Helicase swr1 (swr1), Schizosaccharomyces pombe

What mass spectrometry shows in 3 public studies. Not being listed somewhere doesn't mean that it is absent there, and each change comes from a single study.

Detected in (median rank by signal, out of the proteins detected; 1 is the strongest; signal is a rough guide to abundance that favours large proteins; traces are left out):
- cultured cells [#2200 of 3600 (1 study)]

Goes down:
- Schizosaccharomyces pombe whole-cell lysates | phosphate-free medium for 8 h vs before starvation | 1.3-fold
- Schizosaccharomyces pombe whole-cell lysates | phosphate-free medium for 12 h vs before starvation | 1.4-fold
- Schizosaccharomyces pombe whole-cell lysates | phosphate-free medium for 24 h vs before starvation | 1.7-fold

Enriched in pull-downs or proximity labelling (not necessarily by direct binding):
- anti-HA pull-downs from fission yeast cells | Ino80-3HA pull-down vs untagged control | quantified only in Ino80-HA bait (n=3)